Trypanosoma brucei Tb927.11.9590 (S-adenosylhomocysteine hydrolase, putative)

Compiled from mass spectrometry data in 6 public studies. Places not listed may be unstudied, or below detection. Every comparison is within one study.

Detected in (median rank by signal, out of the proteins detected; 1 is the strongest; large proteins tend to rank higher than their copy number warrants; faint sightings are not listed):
  bloodstream form: no. 46 of 3900 (1 study)
  cultured cells: no. 51 of 3700 (4 studies, 21 to 71)

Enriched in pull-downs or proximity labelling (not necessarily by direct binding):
  eYFP-MVP1 pull-down vs untagged parental control, Triton X-100 high salt, in anti-GFP pull-downs from procyclic-form Trypanosoma brucei brucei cells: 3x (n=3)
  eYFP-MVP1 pull-down vs untagged parental control, Triton X-100 low salt, in anti-GFP pull-downs from procyclic-form Trypanosoma brucei brucei cells: 3.2x (n=3)